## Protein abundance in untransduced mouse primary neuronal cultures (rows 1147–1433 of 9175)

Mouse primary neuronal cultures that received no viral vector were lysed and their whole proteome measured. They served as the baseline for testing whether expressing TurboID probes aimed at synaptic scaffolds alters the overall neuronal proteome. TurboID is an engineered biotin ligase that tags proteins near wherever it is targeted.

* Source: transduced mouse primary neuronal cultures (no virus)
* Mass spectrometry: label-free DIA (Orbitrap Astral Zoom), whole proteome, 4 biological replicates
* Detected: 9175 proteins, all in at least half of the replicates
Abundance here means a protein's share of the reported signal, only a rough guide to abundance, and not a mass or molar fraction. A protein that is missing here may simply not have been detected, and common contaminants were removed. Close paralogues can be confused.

AT-rich interactive domain-containing protein 5A (Arid5a) [Q3U108]: 150 ppm; GDH/6PGL endoplasmic bifunctional protein (H6pd) [Q8CFX1]: 150 ppm; Glycylpeptide N-tetradecanoyltransferase 1 (Nmt1) [O70310]: 150 ppm; Chronophin (Pdxp) [P60487]: 150 ppm; Transmembrane protein 14C (Tmem14c) [Q9CQN6]: 150 ppm; ATP synthase F(0) complex subunit 8 (Mtatp8) [P03930]: 150 ppm; DNA repair nuclease/redox regulator APEX1 (Apex1) [P28352]: 150 ppm; GTP:AMP phosphotransferase AK3, mitochondrial (Ak3) [Q9WTP7]: 150 ppm; Peroxiredoxin-5, mitochondrial (Prdx5) [P99029]: 150 ppm; Methylmalonate-semialdehyde/malonate-semialdehyde dehydrogenase [acylating], mitochondrial (Aldh6a1) [Q9EQ20]: 150 ppm; NADH dehydrogenase [ubiquinone] 1 alpha subcomplex subunit 11 (Ndufa11) [Q9D8B4]: 150 ppm; Splicing factor 3B subunit 6 (Sf3b6) [P59708]: 150 ppm; Translocon-associated protein subunit delta (Ssr4) [Q62186]: 150 ppm; Protein transport protein Sec61 subunit alpha isoform 1 (Sec61a1) [P61620]: 150 ppm; Ribosomal biogenesis protein LAS1L (Las1l) [A2BE28]: 150 ppm; RNA 3'-terminal phosphate cyclase-like protein (Rcl1) [Q9JJT0]: 150 ppm; Nuclear mitotic apparatus protein 1 (Numa1) [E9Q7G0]: 150 ppm; Constitutive coactivator of peroxisome proliferator-activated receptor gamma (Fam120b) [Q6RI63]: 150 ppm; BAR/IMD domain-containing adapter protein 2 (Baiap2) [Q8BKX1]: 150 ppm; Protein MTSS 2 (Mtss2) [Q6P9S0]: 150 ppm; Elongin-C (Eloc) [P83940]: 150 ppm; Paraspeckle component 1 (Pspc1) [Q8R326]: 150 ppm; Protein NipSnap homolog 3B (Nipsnap3b) [Q9CQE1]: 150 ppm; Leucine-rich repeat-containing protein 47 (Lrrc47) [Q505F5]: 150 ppm.
ATP-dependent RNA helicase DDX3Y (Ddx3y) [Q62095]: 150 ppm; Peroxiredoxin-like 2A (Prxl2a) [Q9CYH2]: 150 ppm; Eukaryotic translation initiation factor 3 subunit D (Eif3d) [O70194]: 150 ppm; Phosphatidylinositol 5-phosphate 4-kinase type-2 beta (Pip4k2b) [Q80XI4]: 150 ppm; Leucine zipper transcription factor-like protein 1 (Lztfl1) [Q9JHQ5]: 150 ppm; Cleavage and polyadenylation specificity factor subunit 6 (Cpsf6) [Q6NVF9]: 150 ppm; Complement component 1 Q subcomponent-binding protein, mitochondrial (C1qbp) [O35658]: 150 ppm; Calcium homeostasis endoplasmic reticulum protein (Cherp) [Q8CGZ0]: 150 ppm; RNA-binding protein with serine-rich domain 1 (Rnps1) [Q99M28]: 150 ppm; Eukaryotic translation initiation factor 4 gamma 2 (Eif4g2) [Q62448]: 150 ppm; Xaa-Pro aminopeptidase 1 (Xpnpep1) [Q6P1B1]: 150 ppm; ARF GTPase-activating protein GIT1 (Git1) [Q68FF6]: 150 ppm; Syntaxin-5 (Stx5) [Q8K1E0]: 150 ppm; Thioredoxin-related transmembrane protein 2 (Tmx2) [Q9D710]: 150 ppm; Regulation of nuclear pre-mRNA domain-containing protein 1B (Rprd1b) [Q9CSU0]: 150 ppm; Interleukin enhancer-binding factor 3 (Ilf3) [Q9Z1X4]: 150 ppm; Band 4.1-like protein 3 (Epb41l3) [Q9WV92]: 150 ppm; ERI1 exoribonuclease 3 (Eri3) [Q8C460]: 150 ppm; Large ribosomal subunit protein uL15m (Mrpl15) [Q9CPR5]: 150 ppm; Sptbn4: 150 ppm; NADH dehydrogenase [ubiquinone] iron-sulfur protein 4, mitochondrial (Ndufs4) [Q9CXZ1]: 150 ppm; Large ribosomal subunit protein bL20m (Mrpl20) [Q9CQL4]: 150 ppm; Cytosolic non-specific dipeptidase (Cndp2) [Q9D1A2]: 150 ppm; Fructose-bisphosphate aldolase C (Aldoc) [P05063]: 150 ppm.
C-1-tetrahydrofolate synthase, cytoplasmic (Mthfd1) [Q922D8]: 150 ppm; Protein arginine N-methyltransferase 5 (Prmt5) [Q8CIG8]: 150 ppm; Cysteine-rich protein 2 (Crip2) [Q9DCT8]: 150 ppm; Importin-5 (Ipo5) [Q8BKC5]: 150 ppm; Cannabinoid receptor 1 (Cnr1) [P47746]: 150 ppm; Nesprin-1 (Syne1) [Q6ZWR6]: 150 ppm; Nuclear receptor subfamily 4 group A member 3 (Nr4a3) [Q9QZB6]: 150 ppm; Small nuclear ribonucleoprotein G (Snrpg) [P62309]: 150 ppm; Splicing factor U2AF 65 kDa subunit (U2af2) [P26369]: 150 ppm; RNA-splicing ligase RtcB homolog (Rtcb) [Q99LF4]: 150 ppm; Abl interactor 1 (Abi1) [Q8CBW3]: 150 ppm; m7GpppX diphosphatase (Dcps) [Q9DAR7]: 150 ppm; Protein phosphatase 1B (Ppm1b) [P36993]: 150 ppm; Adap1: 150 ppm; Clathrin light chain A (Clta) [O08585]: 150 ppm; N-acetylneuraminate-9-phosphate synthase (Nans) [Q99J77]: 150 ppm; Proteasome activator complex subunit 2 (Psme2) [P97372]: 150 ppm; Ogdhl: 150 ppm; ATP-dependent RNA helicase DHX15 (Dhx15) [O35286]: 150 ppm; Protein disulfide-isomerase A4 (Pdia4) [P08003]: 150 ppm; Cyclin-dependent kinase 5 (Cdk5) [P49615]: 150 ppm; Eukaryotic translation initiation factor 2 subunit 1 (Eif2s1) [Q6ZWX6]: 140 ppm; Cullin-5 (Cul5) [Q9D5V5]: 140 ppm; Serine/threonine-protein phosphatase 5 (Ppp5c) [Q60676]: 140 ppm.
Alpha-synuclein (Snca) [O55042]: 140 ppm; Excitatory amino acid transporter 1 (Slc1a3) [P56564]: 140 ppm; Small ribosomal subunit protein uS14m (Mrps14) [Q9CR88]: 140 ppm; Guanylate kinase (Guk1) [Q64520]: 140 ppm; ER membrane protein complex subunit 1 (Emc1) [Q8C7X2]: 140 ppm; Nucleolar protein 56 (Nop56) [Q9D6Z1]: 140 ppm; Sterol carrier protein 2 (Scp2) [P32020]: 140 ppm; Golgi reassembly-stacking protein 2 (Gorasp2) [Q99JX3]: 140 ppm; NADH-ubiquinone oxidoreductase chain 4 (Mtnd4) [P03911]: 140 ppm; Nucleosome assembly protein 1-like 4 (Nap1l4) [Q78ZA7]: 140 ppm; Neuroplastin (Nptn) [P97300]: 140 ppm; Asparagine synthetase [glutamine-hydrolyzing] (Asns) [Q61024]: 140 ppm; NADH dehydrogenase [ubiquinone] 1 beta subcomplex subunit 3 (Ndufb3) [Q9CQZ6]: 140 ppm; Clusterin-associated protein 1 (Cluap1) [Q8R3P7]: 140 ppm; Prelamin-A/C (Lmna) [P48678]: 140 ppm; Eukaryotic translation initiation factor 3 subunit M (Eif3m) [Q99JX4]: 140 ppm; Thioredoxin-related transmembrane protein 1 (Tmx1) [Q8VBT0]: 140 ppm; Phospholipid phosphatase-related protein type 3 (Plppr3) [Q7TPB0]: 140 ppm; Megakaryocyte-associated tyrosine-protein kinase (Matk) [P41242]: 140 ppm; COP9 signalosome complex subunit 5 (Cops5) [O35864]: 140 ppm; Serine hydroxymethyltransferase, mitochondrial (Shmt2) [Q9CZN7]: 140 ppm; ATP synthase F(0) complex subunit e, mitochondrial (Atp5me) [Q06185]: 140 ppm; Trinucleotide repeat-containing gene 6B protein (Tnrc6b) [Q8BKI2]: 140 ppm; CD166 antigen (Alcam) [Q61490]: 140 ppm.
Cytoplasmic dynein 1 intermediate chain 1 (Dync1i1) [O88485]: 140 ppm; ATPase family AAA domain-containing protein 3A (Atad3a) [Q925I1]: 140 ppm; Exosome complex component 10 (Exosc10) [P56960]: 140 ppm; Srp72: 140 ppm; Serine/threonine-protein phosphatase 6 regulatory ankyrin repeat subunit A (Ankrd28) [Q505D1]: 140 ppm; Neural cell adhesion molecule L1 (L1cam) [P11627]: 140 ppm; Cell adhesion molecule 2 (Cadm2) [Q8BLQ9]: 140 ppm; Valine--tRNA ligase, mitochondrial (Vars2) [Q3U2A8]: 140 ppm; Naca: 140 ppm; Eukaryotic translation initiation factor 3 subunit B (Eif3b) [Q8JZQ9]: 140 ppm; ATP synthase F(0) complex subunit k, mitochondrial (Atp5mk) [Q78IK2]: 140 ppm; Atp2b3: 140 ppm; KICSTOR complex protein SZT2 (Szt2) [A2A9C3]: 140 ppm; F-box only protein 21 (Fbxo21) [Q8VDH1]: 140 ppm; Autophagy-related protein 2 homolog B (Atg2b) [Q80XK6]: 140 ppm; MAGUK p55 subfamily member 3 (Mpp3) [O88910]: 140 ppm; ATP synthase F(0) complex subunit g, mitochondrial (Atp5mg) [Q9CPQ8]: 140 ppm; Astrocytic phosphoprotein PEA-15 (Pea15) [Q62048]: 140 ppm; ATP-dependent clpX-like chaperone, mitochondrial (Clpx) [Q9JHS4]: 140 ppm; PALM2-AKAP2 fusion protein (Pakap) [O54931]: 140 ppm; Hydroxymethylglutaryl-CoA lyase, mitochondrial (Hmgcl) [P38060]: 140 ppm; Calcium/calmodulin-dependent protein kinase type II subunit gamma (Camk2g) [Q923T9]: 140 ppm; Bcl-2-associated transcription factor 1 (Bclaf1) [Q8K019]: 140 ppm; Ras suppressor protein 1 (Rsu1) [Q01730]: 140 ppm.
Ciliary neurotrophic factor receptor subunit alpha (Cntfr) [O88507]: 140 ppm; RuvB-like 2 (Ruvbl2) [Q9WTM5]: 140 ppm; NADH dehydrogenase [ubiquinone] iron-sulfur protein 8, mitochondrial (Ndufs8) [Q8K3J1]: 140 ppm; FUN14 domain-containing protein 2 (Fundc2) [Q9D6K8]: 140 ppm; Glycogen synthase kinase-3 alpha (Gsk3a) [Q2NL51]: 140 ppm; Afadin (Afdn) [Q9QZQ1]: 140 ppm; Acyl-coenzyme A thioesterase 13 (Acot13) [Q9CQR4]: 140 ppm; Glutathione S-transferase omega-1 (Gsto1) [O09131]: 140 ppm; U1 small nuclear ribonucleoprotein 70 kDa (Snrnp70) [Q62376]: 140 ppm; Neuroligin-2 (Nlgn2) [Q69ZK9]: 140 ppm; Chromobox protein homolog 8 (Cbx8) [Q9QXV1]: 140 ppm; Trappc8: 140 ppm; S-adenosylhomocysteine hydrolase-like protein 1 (Ahcyl1) [Q80SW1]: 140 ppm; Leucine--tRNA ligase, cytoplasmic (Lars1) [Q8BMJ2]: 140 ppm; PCI domain-containing protein 2 (Pcid2) [Q8BFV2]: 140 ppm; Vacuolar-sorting protein SNF8 (Snf8) [Q9CZ28]: 140 ppm; Signal peptidase complex catalytic subunit SEC11A (Sec11a) [Q9R0P6]: 140 ppm; SH3 domain-binding glutamic acid-rich-like protein 3 (Sh3bgrl3) [Q91VW3]: 140 ppm; Carboxypeptidase E (Cpe) [Q00493]: 140 ppm; Apoptosis inhibitor 5 (Api5) [O35841]: 140 ppm; Contactin-associated protein 1 (Cntnap1) [O54991]: 140 ppm; COP9 signalosome complex subunit 7a (Cops7a) [Q9CZ04]: 140 ppm; Neurotrimin (Ntm) [Q99PJ0]: 130 ppm; NADPH--cytochrome P450 reductase (Por) [P37040]: 130 ppm.
F-box/SPRY domain-containing protein 1 (Fbxo45) [Q8K3B1]: 130 ppm; Glucose 1,6-bisphosphate synthase (Pgm2l1) [Q8CAA7]: 130 ppm; Transcription elongation regulator 1 (Tcerg1) [Q8CGF7]: 130 ppm; Catalase (Cat) [P24270]: 130 ppm; SERPINE1 mRNA-binding protein 1 (Serbp1) [Q9CY58]: 130 ppm; Lanosterol 14-alpha demethylase (Cyp51a1) [Q8K0C4]: 130 ppm; RuvB-like 1 (Ruvbl1) [P60122]: 130 ppm; Disco-interacting protein 2 homolog A (Dip2a) [Q8BWT5]: 130 ppm; Ras-related protein Rap-1b (Rap1b) [Q99JI6]: 130 ppm; Adenine phosphoribosyltransferase (Aprt) [P08030]: 130 ppm; Type 1 phosphatidylinositol 4,5-bisphosphate 4-phosphatase (Pip4p1) [Q3TWL2]: 130 ppm; SLIT-ROBO Rho GTPase-activating protein 3 (Srgap3) [Q812A2]: 130 ppm; Glutamine synthetase (Glul) [P15105]: 130 ppm; Amine oxidase [flavin-containing] A (Maoa) [Q64133]: 130 ppm; Casein kinase II subunit alpha' (Csnk2a2) [O54833]: 130 ppm; Nuclear autoantigenic sperm protein (Nasp) [Q99MD9]: 130 ppm; Pyrroline-5-carboxylate reductase 2 (Pycr2) [Q922Q4]: 130 ppm; tRNA (32-2'-O)-methyltransferase regulator THADA (Thada) [A8C756]: 130 ppm; Phosphatidylinositide phosphatase SAC2 (Inpp5f) [Q8CDA1]: 130 ppm; Rap guanine nucleotide exchange factor 4 (Rapgef4) [Q9EQZ6]: 130 ppm; Glutathione S-transferase LANCL1 (Lancl1) [O89112]: 130 ppm; Transmembrane protein 126A (Tmem126a) [Q9D8Y1]: 130 ppm; Probable ATP-dependent RNA helicase DDX6 (Ddx6) [P54823]: 130 ppm; Protein RER1 (Rer1) [Q9CQU3]: 130 ppm.
Mannosyl-oligosaccharide glucosidase (Mogs) [Q80UM7]: 130 ppm; Eukaryotic translation initiation factor 3 subunit L (Eif3l) [Q8QZY1]: 130 ppm; Outer mitochondrial transmembrane helix translocase (Atad1) [Q9D5T0]: 130 ppm; Autophagy protein 5 (Atg5) [Q99J83]: 130 ppm; WD repeat-containing protein 82 (Wdr82) [Q8BFQ4]: 130 ppm; Tripeptidyl-peptidase 2 (Tpp2) [Q64514]: 130 ppm; Plexin-A4 (Plxna4) [Q80UG2]: 130 ppm; Dolichyl-diphosphooligosaccharide--protein glycosyltransferase subunit TUSC3 (Tusc3) [Q8BTV1]: 130 ppm; Lysosome membrane protein 2 (Scarb2) [O35114]: 130 ppm; Cullin-3 (Cul3) [Q9JLV5]: 130 ppm; BUB3-interacting and GLEBS motif-containing protein ZNF207 (Znf207) [Q9JMD0]: 130 ppm; Acyl-coenzyme A diphosphatase NUDT19 (Nudt19) [P11930]: 130 ppm; NADH dehydrogenase [ubiquinone] 1 beta subcomplex subunit 10 (Ndufb10) [Q9DCS9]: 130 ppm; High mobility group protein HMG-I/HMG-Y (Hmga1) [P17095]: 130 ppm; 3-mercaptopyruvate sulfurtransferase (Mpst) [Q99J99]: 130 ppm; 2410002F23Rik: 130 ppm; Transport and Golgi organization protein 1 homolog (Mia3) [Q8BI84]: 130 ppm; Tfg: 130 ppm; Calcium/calmodulin-dependent protein kinase kinase 1 (Camkk1) [Q8VBY2]: 130 ppm; Phosducin-like protein 3 (Pdcl3) [Q8BVF2]: 130 ppm; Saccharopine dehydrogenase-like oxidoreductase (Sccpdh) [Q8R127]: 130 ppm; ADP-ribosylation factor 6 (Arf6) [P62331]: 130 ppm; Apical junction component 1 homolog (Ajm1) [A2AJA9]: 130 ppm; Host cell factor 1 (Hcfc1) [Q61191]: 130 ppm.
Opioid growth factor receptor (Ogfr) [Q99PG2]: 130 ppm; Guanylate cyclase soluble subunit alpha-1 (Gucy1a1) [Q9ERL9]: 130 ppm; Arginine--tRNA ligase, cytoplasmic (Rars1) [Q9D0I9]: 130 ppm; Talin-1 (Tln1) [P26039]: 130 ppm; WW domain-binding protein 11 (Wbp11) [Q923D5]: 130 ppm; Lysine-specific demethylase 4B (Kdm4b) [Q91VY5]: 130 ppm; Neurabin-2 (Ppp1r9b) [Q6R891]: 130 ppm; A-kinase anchor protein 5 (Akap5) [D3YVF0]: 130 ppm; Ras-related protein Rap-2a (Rap2a) [Q80ZJ1]: 130 ppm; Neurocalcin-delta (Ncald) [Q91X97]: 130 ppm; Rab GTPase-activating protein 1 (Rabgap1) [A2AWA9]: 130 ppm; Guanine nucleotide-binding protein subunit beta-5 (Gnb5) [P62881]: 130 ppm; Stalled ribosome sensor GCN1 (Gcn1) [E9PVA8]: 130 ppm; Eukaryotic translation initiation factor 3 subunit H (Eif3h) [Q91WK2]: 130 ppm; RING finger protein 214 (Rnf214) [Q8BFU3]: 130 ppm; Tyrosine-protein kinase Fer (Fer) [P70451]: 130 ppm; Liprin-alpha-3 (Ppfia3) [P60469]: 130 ppm; Large ribosomal subunit protein mL64 (Gadd45gip1) [Q9CR59]: 130 ppm; WW domain-binding protein 2 (Wbp2) [P97765]: 130 ppm; Charged multivesicular body protein 4b (Chmp4b) [Q9D8B3]: 130 ppm; Thyroid hormone receptor-associated protein 3 (Thrap3) [Q569Z6]: 130 ppm; Glutamine--tRNA ligase (Qars1) [Q8BML9]: 130 ppm; Tubulin polymerization-promoting protein (Tppp) [Q7TQD2]: 130 ppm; Myocardin-related transcription factor B (Mrtfb) [P59759]: 130 ppm.
N-chimaerin (Chn1) [Q91V57]: 130 ppm; Sorting and assembly machinery component 50 homolog (Samm50) [Q8BGH2]: 130 ppm; Histone H2AX (H2ax) [P27661]: 130 ppm; Aminomethyltransferase, mitochondrial (Amt) [Q8CFA2]: 130 ppm; Thioredoxin-related transmembrane protein 4 (Tmx4) [Q8C0L0]: 130 ppm; Catenin beta-1 (Ctnnb1) [Q02248]: 130 ppm; ER lumen protein-retaining receptor 1 (Kdelr1) [Q99JH8]: 130 ppm; Tripartite motif-containing protein 2 (Trim2) [Q9ESN6]: 130 ppm; 5'-3' exoribonuclease 1 (Xrn1) [P97789]: 130 ppm; Vesicle transport protein SEC20 (Bnip1) [Q6QD59]: 130 ppm; ER membrane protein complex subunit 2 (Emc2) [Q9CRD2]: 130 ppm; Coatomer subunit beta' (Copb2) [O55029]: 130 ppm; Dyslexia-associated protein KIAA0319-like protein (Kiaa0319l) [Q8K135]: 130 ppm; Dehydrogenase/reductase SDR family member 1 (Dhrs1) [Q99L04]: 130 ppm; A-type potassium channel modulatory protein DPP6 (Dpp6) [Q9Z218]: 130 ppm; Alpha-N-acetylgalactosaminidase (Naga) [Q9QWR8]: 130 ppm; LIM domain-binding protein 1 (Ldb1) [P70662]: 130 ppm; Synaptosomal-associated protein 47 (Snap47) [Q8R570]: 130 ppm; Bromodomain adjacent to zinc finger domain protein 2A (Baz2a) [Q91YE5]: 130 ppm; Mitochondrial import inner membrane translocase subunit Tim29 (Timm29) [Q8BGX2]: 130 ppm; Sodium/potassium-transporting ATPase subunit alpha-2 (Atp1a2) [Q6PIE5]: 120 ppm; Putative hydrolase DDAH2 (Ddah2) [Q99LD8]: 120 ppm; Glycerol-3-phosphate dehydrogenase [NAD(+)], cytoplasmic (Gpd1) [P13707]: 120 ppm; Cytochrome b-c1 complex subunit 9 (Uqcr10) [Q8R1I1]: 120 ppm.
Major prion protein (Prnp) [P04925]: 120 ppm; Multifunctional protein CAD (Cad) [B2RQC6]: 120 ppm; General vesicular transport factor p115 (Uso1) [Q9Z1Z0]: 120 ppm; Ataxin-2-like protein (Atxn2l) [Q7TQH0]: 120 ppm; Protein transport protein Sec23A (Sec23a) [Q01405]: 120 ppm; Aspartyl aminopeptidase (Dnpep) [Q9Z2W0]: 120 ppm; Isopentenyl-diphosphate Delta-isomerase 1 (Idi1) [P58044]: 120 ppm; Malignant T-cell-amplified sequence 1 (Mcts1) [Q9DB27]: 120 ppm; Peripheral plasma membrane protein CASK (Cask) [O70589]: 120 ppm; Serine/threonine-protein phosphatase 2A catalytic subunit beta isoform (Ppp2cb) [P62715]: 120 ppm; Partitioning defective 6 homolog alpha (Pard6a) [Q9Z101]: 120 ppm; PHD finger protein 24 (Phf24) [Q80TL4]: 120 ppm; Protein LYRIC (Mtdh) [Q80WJ7]: 120 ppm; Ubiquitin-conjugating enzyme E2 L3 (Ube2l3) [P68037]: 120 ppm; Glutathione S-transferase Mu 5 (Gstm5) [P48774]: 120 ppm; Ubiquitin carboxyl-terminal hydrolase 9X (Usp9x) [P70398]: 120 ppm; Glypican-4 (Gpc4) [P51655]: 120 ppm; E3 ubiquitin-protein ligase RBX1 (Rbx1) [P62878]: 120 ppm; Bifunctional phosphoribosylaminoimidazole carboxylase/phosphoribosylaminoimidazole succinocarboxamide synthetase (Paics) [Q9DCL9]: 120 ppm; Translin-associated protein X (Tsnax) [Q9QZE7]: 120 ppm; DNA topoisomerase 2-alpha (Top2a) [Q01320]: 120 ppm; DNA topoisomerase 1 (Top1) [Q04750]: 120 ppm; Renin receptor (Atp6ap2) [Q9CYN9]: 120 ppm; Caytaxin (Atcay) [Q8BHE3]: 120 ppm.
Integrin alpha-6 (Itga6) [Q61739]: 120 ppm; Dedicator of cytokinesis protein 11 (Dock11) [A2AF47]: 120 ppm; Rho-associated protein kinase 2 (Rock2) [P70336]: 120 ppm; Protein FAM98A (Fam98a) [Q3TJZ6]: 120 ppm; Interferon-inducible double-stranded RNA-dependent protein kinase activator A (Prkra) [Q9WTX2]: 120 ppm; Exostosin-like 3 (Extl3) [Q9WVL6]: 120 ppm; Arfaptin-2 (Arfip2) [Q8K221]: 120 ppm; Complement C3 (C3) [P01027]: 120 ppm; Rho guanine nucleotide exchange factor 7 (Arhgef7) [Q9ES28]: 120 ppm; Protein PALS2 (Pals2) [Q9JLB0]: 120 ppm; Pre-mRNA-splicing factor 38B (Prpf38b) [Q80SY5]: 120 ppm; WASH complex subunit 4 (Washc4) [Q3UMB9]: 120 ppm; TIP41-like protein (Tiprl) [Q8BH58]: 120 ppm; NAD(+) hydrolase SARM1 (Sarm1) [Q6PDS3]: 120 ppm; Eukaryotic translation initiation factor 3 subunit G (Eif3g) [Q9Z1D1]: 120 ppm; [F-actin]-monooxygenase MICAL3 (Mical3) [Q8CJ19]: 120 ppm; SWI/SNF complex subunit SMARCC2 (Smarcc2) [Q6PDG5]: 120 ppm; Alpha-1,3-mannosyl-glycoprotein 2-beta-N-acetylglucosaminyltransferase (Mgat1) [P27808]: 120 ppm; Carboxypeptidase D (Cpd) [O89001]: 120 ppm; GTPase-activating Rap/Ran-GAP domain-like protein 3 (Garnl3) [Q3V0G7]: 120 ppm; Outer kinetochore KNL1 complex subunit ZWINT (Zwint) [Q9CQU5]: 120 ppm; Nrxn1: 120 ppm; Dnajc13: 120 ppm.